== Phosphatidate cytidylyltransferase 2 (CDS2) in Arabidopsis thaliana ==

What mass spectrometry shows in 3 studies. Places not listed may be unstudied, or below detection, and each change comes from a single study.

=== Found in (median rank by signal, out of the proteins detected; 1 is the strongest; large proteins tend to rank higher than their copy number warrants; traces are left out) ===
- seed	#5200 of 7800 (1 study)

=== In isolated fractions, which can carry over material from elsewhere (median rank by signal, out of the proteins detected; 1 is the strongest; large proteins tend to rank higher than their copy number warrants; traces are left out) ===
- seed, polysomes	#790 of 5300 (1 study)

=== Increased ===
- nitrogen starvation vs control with nitrogen — Arabidopsis thaliana Col-0 plants — 2.2x (n=4)
- nitrogen starvation vs control with nitrogen, in atg5 knockout — Arabidopsis thaliana plants — 2.7x (n=4)

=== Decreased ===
- imbibed (48 h) vs freshly harvested seeds, polysomal fraction — seeds of Arabidopsis thaliana accession Col-0 — 3.6x (n=3)